## VASP – Vasodilator stimulated phosphoprotein, Gallus gallus

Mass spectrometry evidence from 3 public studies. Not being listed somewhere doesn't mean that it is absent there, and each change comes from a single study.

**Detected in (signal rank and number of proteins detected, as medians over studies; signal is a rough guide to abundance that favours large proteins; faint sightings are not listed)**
embryonic fibroblasts | #1200 of 2300 (1 study)
liver | #2300 of 5300 (1 study)
brain | #3200 of 6300 (1 study)